Mrps18b Small ribosomal subunit protein mS40, Rattus norvegicus

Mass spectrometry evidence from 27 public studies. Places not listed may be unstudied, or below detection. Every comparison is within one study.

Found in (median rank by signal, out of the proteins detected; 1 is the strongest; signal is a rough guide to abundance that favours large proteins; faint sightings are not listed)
* NR8383 cells [#360 of 6000 (1 study)]
* kidney tubules [#1600 of 5900 (1 study)]
* atrial cardiomyocytes [#1600 of 4400 (1 study)]
* glomerulus [#2000 of 6200 (1 study)]
* cardiomyocytes [#2000 of 4700 (2 studies, 1400 to 2600)]
* left ventricle [#2100 of 5400 (1 study)]
* right ventricle [#2200 of 5300 (1 study)]
* heart [#2300 of 5500 (4 studies, 1500 to 4100)]
* kidney [#2800 of 7300 (3 studies, 2400 to 4500)]
* right atrium [#2700 of 5700 (1 study)]
* bone marrow mesenchymal stromal cells [#3200 of 7300 (1 study)]
* heart left ventricle [#2200 of 3400 (3 studies, 1600 to 2500)]
* INS-1E cells [#4100 of 10000 (1 study)]
* primitive heart tube [#3400 of 7100 (1 study)]
* cultured neuronal cells [#3200 of 6300 (1 study)]
* INS-1 cells [#2800 of 4600 (1 study)]
* heart primordium [#3500 of 7200 (1 study)]
* left atrium [#3200 of 5600 (1 study)]
* nucleus accumbens [#3400 of 5900 (2 studies, 2800 to 4000)]
* testis [#3400 of 5600 (1 study)]
* hippocampus [#3800 of 6400 (4 studies, 2400 to 5100)]
* neurointermediate lobe of pituitary [#4600 of 7000 (1 study)]

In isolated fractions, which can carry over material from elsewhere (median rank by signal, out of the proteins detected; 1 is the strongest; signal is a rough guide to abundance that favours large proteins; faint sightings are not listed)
* INS-1E cells, membranes [#2100 of 9300 (1 study)]

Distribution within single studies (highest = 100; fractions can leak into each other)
* left ventricle 100, right ventricle 96, right atrium 57, left atrium 37
* kidney 100, testis 55, skeletal muscle 55, lung 10
* fractions of INS-1E cells: membranes 100, whole 38, nucleus 20

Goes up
* Torin1 vs untreated, Fam134a knockout — rat RCS chondrosarcoma cells — 1.6× (n=4)

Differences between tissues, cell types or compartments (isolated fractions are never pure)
* membrane fraction vs total lysate — Rattus norvegicus INS-1E cells — 2.1× higher (n=3)
* nucleus vs total lysate — Rattus norvegicus INS-1E cells — 2.1× lower (n=3)
* left atrium vs left ventricle — heart tissue of rats — 2.5× lower (n=3)
* lung vs kidney — Rattus norvegicus — 10× lower (n=4)
* leg muscle vs kidney — Rattus norvegicus — 1.7× lower (n=4)
* testis vs kidney — Rattus norvegicus — 1.7× lower (n=4)